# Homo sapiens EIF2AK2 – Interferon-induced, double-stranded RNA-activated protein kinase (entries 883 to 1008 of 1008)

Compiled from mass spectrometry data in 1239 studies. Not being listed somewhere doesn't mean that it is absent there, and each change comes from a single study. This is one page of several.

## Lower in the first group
  embryoid bodies differentiated from human H9 embryonic stem cells vs human H9 embryonic stem cells | embryoid body differentiation vs undifferentiated stem cells | 1.4x (n=3)
  FACS-sorted erythroid cells from in vitro differentiation of human CD34+ hematopoietic stem and progenitor cells | orthochromatic stage vs polychromatophilic stage | 1.6x (n=4)
  esophageal biopsies from humans | Barrett's esophagus vs normal esophagus | 2.5x (n=5)
  human H1944 lung adenocarcinoma cells grown after hormone deprivation | hydrocortisone (2.75 µM, 48 h) vs vehicle | 2.3x (n=3)
  human induced pluripotent stem cells undergoing hepatogenic differentiation | day 12 of HC3X differentiation vs day 0 undifferentiated | 1.8x (n=4)
  human induced pluripotent stem cells undergoing hepatogenic differentiation | day 20 of HC3X differentiation vs day 0 undifferentiated | 2x (n=4)
  human HT-1080 fibrosarcoma cells | miR-940 overexpression vs control pre-miR transfection | 1.6x (n=4)
  human Huh7.5 hepatoma cells transduced with lentivirus | Zika virus infection vs mock, in empty-vector control cells | 2.7x (n=4)
  human Huh7.5 hepatoma cells transduced with lentivirus | dengue virus 2 infection vs mock, in empty-vector control cells | 1.8x (n=5)
  H9 human embryonic stem cells differentiating into induced neurons by NGN2 induction | day 1 vs day 0 of neuronal differentiation | 3.2x (n=2)
  H9 human embryonic stem cells differentiating into induced neurons by NGN2 induction | day 2 vs day 0 of neuronal differentiation | 4.6x (n=2)
  H9 human embryonic stem cells differentiating into induced neurons by NGN2 induction | day 4 vs day 0 of neuronal differentiation | 6.7x (n=2)
  H9 human embryonic stem cells differentiating into induced neurons by NGN2 induction | day 6 vs day 0 of neuronal differentiation | 7.9x (n=2); this study has 3 more such comparisons
  human iPSC-derived cells carrying doxycycline-inducible NGN2, cultured feeder-free | day 7 of neuronal induction vs undifferentiated iPSCs | 2.1x (n=3)
  human iPSC-derived cells carrying doxycycline-inducible NGN2, cultured feeder-free | day 14 of neuronal induction vs undifferentiated iPSCs | 2x (n=3)
  human KOLF2.1J iPSCs differentiated into neurons in culture | day 3 of neuronal differentiation vs undifferentiated iPSCs | 1.8x (n=5)
  human KOLF2.1J iPSCs differentiated into neurons in culture | day 7 of neuronal differentiation vs undifferentiated iPSCs | 3.1x (n=5)
  human KOLF2.1J iPSCs differentiated into neurons in culture | day 10 of neuronal differentiation vs undifferentiated iPSCs | 2.7x (n=5)
  human KOLF2.1J iPSCs differentiated into neurons in culture | day 14 of neuronal differentiation vs undifferentiated iPSCs | 2.6x (n=5); this study has 2 more such comparisons
  human NGN3-inducible iPSC-derived neurons (NGN3m line) differentiated in culture | day 3 vs day 0 of doxycycline-induced NGN3 differentiation | 2.2x (n=3)
  human NGN3-inducible iPSC-derived neurons (NGN3m line) differentiated in culture | day 5 vs day 0 of doxycycline-induced NGN3 differentiation | 3.7x (n=3)
  human NGN3-inducible iPSC-derived neurons (NGN3m line) differentiated in culture | day 5 vs day 3 of doxycycline-induced NGN3 differentiation | 1.6x (n=3)
  human Ff-I01 iPSCs differentiated into hepatocyte-like cells in 2D culture | day 4 of differentiation vs day 0 iPSCs | 1.7x (n=2)
  human Ff-I01 iPSCs differentiated into hepatocyte-like cells in 2D culture | day 7 of differentiation vs day 0 iPSCs | 2.1x (n=3)
  human Ff-I01 iPSCs differentiated into hepatocyte-like cells in 2D culture | day 9 of differentiation vs day 0 iPSCs | 1.7x (n=3)
  human Ff-I01 iPSCs differentiated into hepatocyte-like cells in 2D culture | day 11 of differentiation vs day 0 iPSCs | 2.1x (n=3); this study has 2 more such comparisons
  human K562 chronic myeloid leukemia cells and their imatinib-resistant derivative ImR | imatinib-resistant ImR vs parental K562, both drug-free | 1.4x (n=4)
  human LNCaP prostate cancer cells vs human RWPE-1 benign prostate epithelial cells | LNCaP prostate cancer cells vs benign RWPE-1 cells, both in MEM | 2x (n=3)
  human LUHMES cells differentiated towards neurons in culture | day 15 of differentiation vs day 0, wild type | 1.6x (n=3)
  human MCF7 breast cancer cells | long-term estrogen-deprived (LTED) vs parental, both serum-starved and unstimulated | 2.8x (n=3)
  human MCF7 breast cancer cells | tamoxifen-resistant (TAMR) vs parental, both serum-starved and unstimulated | 1.6x (n=3)
  human MCF7 breast cancer cells | long-term estrogen-deprived (LTED) cells in their own estrogen-free medium vs parental cells in normal medium | 3.9x (n=3)
  human MCF7 breast cancer cells | tamoxifen-resistant (TAMR) cells with 4-hydroxytamoxifen vs parental cells in normal medium | 1.9x (n=3)
  human MCF7 breast cancer cells | long-term estrogen deprivation vs parental regular medium | 3.6x (n=3)
  WHO grade I meningioma tumour tissue from patients | formalin-fixed paraffin-embedded vs fresh frozen preservation | 1.7x (n=8)
  primary human monocyte-derived macrophages differentiated in vitro from blood CD14+ monocytes | M2a (M-CSF, then IL-4 and IL-13) vs M1 (GM-CSF, then LPS and IFN-γ) | 3.7x (n=4)
  primary human monocyte-derived macrophages differentiated in vitro from blood CD14+ monocytes | M2c (M-CSF, then IL-10) vs M1 (GM-CSF, then LPS and IFN-γ) | 2.8x (n=4)
  sputum of people with cystic fibrosis | ELX/TEZ/IVA treatment vs baseline before treatment | 1.8x (n=23)
  human pluripotent stem cells differentiating into cerebral organoids | 4 days vs 0 min of differentiation | 1.4x (n=4)
  human pluripotent stem cells differentiating into cerebral organoids | 8 days vs 0 min of differentiation | 1.4x (n=4)
  patient-derived SU-DIPGXIII diffuse midline glioma cells | FB23-2 (8 µM, 24 h) vs DMSO | quantified only in DMSO control (n=3)
  human SW620 colorectal cancer cells | oxaliplatin vs untreated, both with OGT knockdown | 2.8x (n=3)
  human SW620 colorectal adenocarcinoma cells vs human SW480 colorectal adenocarcinoma cells | SW620 vs SW480 cells | 1.4x (n=3)
  human UM-Chor1 chordoma cells expressing Cas9 | TBXT-inhibiting DARPin D4 vs control DARPin E3_5, both with non-targeting sgRNA | 1.8x (n=3)
  human WaGa Merkel cell carcinoma cells | TA shRNA knockdown vs no knockdown, both with doxycycline for 9 days | 1.6x (n=3)
  human WERI-RB1 retinoblastoma cells | etoposide-resistant WERI-ETOR vs parental WERI-RB1 | 1.5x (n=5)

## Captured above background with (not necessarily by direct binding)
  anti-FLAG pull-downs from human AC16 cardiomyocytes | FLAG-PLIN5(Δ461-463) pull-down vs FLAG-β-Gal pull-down | 3x (n=3)
  pull-downs with NeutrAvidin beads from lysates of human bone marrow stromal cells | sHA1 pull-down vs biotin alone | quantified only in sHA1 (n=5)
  streptavidin pull-downs from human cells expressing miniTurbo-OPTN-GFP | biotin labeling vs no biotin, both after bafilomycin A1 pretreatment | 4.2x (n=4)
  streptavidin pull-downs of BioID-labelled proteins from human Flp-In T-REx 293 cells | RPAP3 BioID vs EGFP BioID, starvation | 2.1x (n=3)
  streptavidin pull-downs of BioID-labelled proteins from human Flp-In T-REx 293 cells | UXT BioID vs EGFP BioID, with FBS | 2.4x (n=3)
  streptavidin pull-downs of BioID-labelled proteins from human Flp-In T-REx 293 cells | UXT BioID vs EGFP BioID, starvation | 3x (n=3)
  biotinylated DNA pull-downs from nuclear extracts of human glioblastoma stem cells | IQGAP3 promoter region 1 DNA pull-down vs control pull-down | 5.3x (n=2)
  biotinylated DNA pull-downs from nuclear extracts of human glioblastoma stem cells | IQGAP3 promoter region 2 DNA pull-down vs control pull-down | 5.6x (n=2)
  anti-GFP pull-downs from human HEK293 cells expressing ZCCHC4-GFP vs anti-GFP pull-downs from human HEK293 cells expressing GFP | ZCCHC4-GFP pull-down vs GFP alone | 3.4x (n=6)
  anti-Flag pull-downs from human HEK293 cells stably expressing Flag vector or Flag-GNL3 | Flag-GNL3 pull-down vs Flag vector control pull-down | quantified only in Flag-GNL3 (n=3)
  GlcNAz click-chemistry pull-downs from human HEK293T cells | GlcNAz labeling vs no GlcNAz | 4.5x (n=3)
  antibody-guided proximity-labeling pull-downs from human HEK293T cells | anti-TOMM20 antibody vs control IgG | 13x (n=3)
  human 293T cells expressing APEX2 alone or APEX2-tagged ER exit site components | APEX2-SEC24A vs APEX2 alone, in TECPR2 mutant cells | 2.1x (n=4)
  XO44 kinase-probe pull-downs from human HEK293T cells | XO44 probe vs no probe | 490x (n=2)
  anti-dsRNA antibody pull-downs from human HEK293T cell lysate | K1 anti-dsRNA antibody pull-down vs control | 6.6x (n=4)
  streptavidin bead pull-downs from human HEK293T cell lysate | biotin-poly(I:C) pull-down vs control beads | quantified only in poly(I:C) (n=4)
  anti-EVI1 RIME pull-downs from human HNT34 cells | EVI1 pull-down vs IgG control | quantified only in EVI1 pull-down (n=2)
  immunoprecipitates from iPSC-derived human neural stem cells (day 15) | PRPF6 pull-down vs no-antibody control | quantified only in PRPF6 IP (n=4)
  RNA-binding protein pull-downs from human Jurkat T cells co-incubated with EVs from RBE cells | EV RNA-tagged pull-down vs control, 1 h co-incubation | 2.3x (n=3)
  RNA-binding protein pull-downs from human Jurkat T cells co-incubated with EVs from RBE cells | EV RNA-tagged pull-down vs control, 3 h co-incubation | 5.8x (n=3)
  RNA-binding protein pull-downs from human Jurkat T cells co-incubated with EVs from RBE cells | EV RNA-tagged pull-down vs control, 5 h co-incubation | 4.5x (n=3)
  probe-labelled proteins enriched by NeutrAvidin pull-down from human Jurkat cells | probe XO44 (2 µM, 1 h) vs DMSO | 6x (n=3)
  anti-FLAG pull-downs from human MDA-MB-231 cells | SpCas9-Flag pull-down vs empty-vector control pull-down | 5.6x (n=3)
  streptavidin pull-downs of biotinylated proteins from human MRC-5/hTERT lung fibroblasts expressing TurboID fusions | STAT1-TurboID vs TurboID-GFP, both with IFN-α2 for 20 min | 3.6x (n=3)
  streptavidin pull-downs of biotinylated proteins from human MRC-5/hTERT lung fibroblasts expressing TurboID fusions | STAT1-TurboID vs TurboID-GFP, both with IFN-α2 for 120 min | 5.5x (n=3)
  streptavidin pull-downs of biotinylated proteins from human MRC-5/hTERT lung fibroblasts expressing TurboID fusions | STAT2-TurboID vs TurboID-GFP, both with IFN-α2 for 20 min | 3.9x (n=3)
  streptavidin pull-downs of biotinylated proteins from human MRC-5/hTERT lung fibroblasts expressing TurboID fusions | STAT2-TurboID vs TurboID-GFP, both with IFN-α2 for 120 min | 4.3x (n=3)
  anti-EVI1 immunoprecipitates from nuclear lysates of human MUTZ3 cells vs IgG control immunoprecipitates from nuclear lysates of human MUTZ3 cells | EVI1 IP vs IgG IP, in 4x PLASS control cells | quantified only in EVI1 IP PLASS (n=3)
  XO44 probe pull-downs from human MV4-11 cells | XO44 probe vs no-probe vehicle | 13x (n=2)
  XO44 probe pull-downs from human MV4-11 cells | 1 µM XO44 probe vs no probe (DMSO only) | 34x (n=2)
  RNA pull-downs from differentiated primary human skeletal muscle myotubes | TMEM9B-AS1 RNA pull-down vs negative control RNA pull-down | 26x (n=3)
  streptavidin bead pull-downs from human ovarian cancer epithelial cell lysate | vA-202 lncRNA pull-down vs beads-only control | quantified only in vA-202 RNA (n=3)
  anti-ITM2B immunoprecipitates from post-mortem human retina | mouse anti-ITM2B pull-down vs mouse IgG control | 14x (n=3, technical repeats)
  anti-HA pull-downs from human SH-SY5Y neuroblastoma cell lysates | HA-Ub-PA probe pull-down vs no-probe control | 2.1x (n=2)
  anti-RFP pull-downs from human SH-SY5Y cells expressing ORF57::mCherry vs anti-RFP pull-downs from human SH-SY5Y cells expressing mCherry | ORF57::mCherry pull-down vs mCherry alone, untreated | 4.8x (n=4)
  anti-RFP pull-downs from human SH-SY5Y cells expressing ORF57::mCherry vs anti-RFP pull-downs from human SH-SY5Y cells expressing mCherry | ORF57::mCherry pull-down vs mCherry alone, both with 300 µM sodium arsenite for 90 min | 4.4x (n=4)
  nucleic acid affinity pull-downs from lysates of human THP-1 cells | poly(I:C) vs poly(C) | 170x (n=4)
  nucleic acid affinity pull-downs from lysates of human THP-1 cells | poly(A:U) vs poly(U) | 68x (n=4)
  pull-downs from nuclear and chromatin lysates of human THP-1 cells | CDK11 pull-down vs rabbit IgG, OTS964-treated cells | quantified only in CDK11 OTS964 (n=3)
  GFP-Trap pull-downs from human U2OS cells with doxycycline-inducible GFP-FAM111 constructs | GFP-FAM111A wild type with doxycycline vs no doxycycline | 6.2x (n=3)
  anti-HA pull-downs of the chromatin fraction from human U2OS SPT6-AID cells | HA-RPB3 pull-down vs untagged control pull-down | 2.3x (n=3)
  anti-GFP pull-downs from human U2OS cells | GFP-TPX2 pull-down vs GFP alone | quantified only in GFP-TPX2 (n=3)
  streptavidin pull-downs from human U87MG glioma cells | surface-biotinylated capture vs control capture, normoxia | 4.8x (n=3)
  anti-ARID1A co-immunoprecipitations from human UROtsa urothelial cells | ARID1A antibody pull-down vs IgG control | 8.1x (n=3)

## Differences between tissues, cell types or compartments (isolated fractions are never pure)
  Homo sapiens A549 cells | late vs early endosomes, infected without amphotericin B | 1.6x lower (n=3)
  Homo sapiens | primary adipocytes vs stromal vascular fraction | 1.8x lower (n=7)
  guanidine-HCl extracts of thoracic aortic aneurysm tissue from patients | heparin cation exchange peak vs protein extract | 11x higher (n=4)
  Homo sapiens CD4+ T cells | nucleus vs cytosol, resting cells | 2.3x lower (n=3)
  Homo sapiens CD4+ T cells | membrane/organelle fraction vs cytosol, resting cells | 2.5x lower (n=3)
  microdissected layers of human developing neocortex | cortical plate vs ventricular zone | 2.7x lower (n=4, technical repeats)
  Homo sapiens cultured cells | nucleus vs cytoplasm in mock-infected cells | 5.1x higher (n=4)
  Homo sapiens HBMEC/ciB cells | plasma membrane vs crude membrane in HBMEC/ciB cells | 1.6x lower (n=3)
  Homo sapiens plasma membrane | HBMEC/ciB vs hCMEC/D3 plasma membrane | 1.9x higher (n=3)
  Homo sapiens HEK293F cells | nuclear fraction vs cytoplasmic fraction | 2.1x lower (n=4)
  Homo sapiens | HUVECs vs iPSCs | 2.7x higher (n=3)
  Homo sapiens | KURAMOCHI vs NIHOVCAR3 cells | 1.6x higher (n=6)
  extracellular vesicles from human MDA-MB-231 breast cancer cells | MoVes vs small EVs | 1.8x lower (n=3)
  human neural stem cells | nucleus vs whole cell input | 2.9x higher (n=4)
  human neural stem cells | nucleus vs cytosol | 2.7x higher (n=4)
  Homo sapiens | hSYN1::dTomato+ neurons vs SOX2::EGFP+ progenitors at day 40 | 1.6x lower (n=3)
  Homo sapiens | hSYN1::dTomato+ neurons vs SOX2::EGFP+ progenitors at day 60 | 1.5x lower (n=3)
  Homo sapiens | hSYN1::dTomato+ neurons vs SOX2::EGFP+ progenitors at day 90 | 1.4x lower (n=3)
  Homo sapiens | RKO cells vs iPSCs | 1.8x higher (n=3)
  Homo sapiens | SCC-25 cells vs HSC-6 cells | 2.7x higher (n=3)
  Homo sapiens trophectoderm stem cells | extracellular vesicles vs whole cell lysate | 1.9x lower (n=6)

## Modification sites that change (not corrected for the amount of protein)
  K310 GlyGly(K) remnant of ubiquitin and ISG15 conjugation (P19525): lipid droplets isolated from oleic acid-treated, Mycobacterium tuberculosis-infected human THP-1 macrophages | ISG15 knockdown vs control | 3.2x lower (n=3)
  S33 phosphorylation (P19525): human PANC-1 pancreatic carcinoma cells | vvDD-IL2 vaccinia virus infection vs mock | 2.7x higher (n=4)
  S438 phosphorylation (P19525): human pancreatic ductal adenocarcinoma cells | copanlisib (24 h) vs vehicle control (24 h) | 2.5x higher (n=3)
  S438 phosphorylation (P19525): human pancreatic ductal adenocarcinoma cells | copanlisib plus subasumstat (24 h) vs vehicle control (24 h) | 2.5x higher (n=3)
  S456 phosphorylation (P19525): human ML-1 cells | 10% serum (10 min) vs untreated | 2.1x lower (n=4)
  S456 phosphorylation (P19525): human PANC-1 pancreatic carcinoma cells | vvDD-IL2 vaccinia virus infection vs mock | 1.3x higher (n=4)
  S83 phosphorylation (P19525): human MCF7 breast cancer cells | long-term estrogen-deprived (LTED) cells in their own estrogen-free medium vs parental cells in normal medium | 11x lower (n=3)
  S83 phosphorylation (P19525): human MDA-MB-231 breast cancer cells | 500 nM HSND80 (24 h) vs DMSO | 2.5x lower (n=4)
  S83 phosphorylation (P19525): human PANC-1 pancreatic carcinoma cells | vvDD-IL2 vaccinia virus infection vs mock | 1.4x lower (n=4)
  S83 phosphorylation (P19525): human pancreatic ductal adenocarcinoma cells | copanlisib plus subasumstat (24 h) vs vehicle control (24 h) | 1.6x lower (n=3)
  S83 phosphorylation (P19525): human retinal pigment epithelial cells | USP7 inhibitor (2 h) vs untreated | 1.6x lower (n=3)
  S83 phosphorylation (P19525): human retinal pigment epithelial cells | USP7 inhibitor (4 h) vs untreated | 1.5x lower (n=2)
  S83 phosphorylation (P19525): human retinal pigment epithelial cells | okadaic acid vs untreated | 1.3x lower (n=3)
  S83 phosphorylation (P19525): human RPE-1 retinal pigment epithelial cells | kinase-dead DYRK1A(K188R)-SFB vs wild-type DYRK1A-SFB overexpression | 1.9x higher (n=4)
  T446 phosphorylation (P19525): human PANC-1 pancreatic carcinoma cells | vvDD-IL2 vaccinia virus infection vs mock | 3.3x higher (n=4)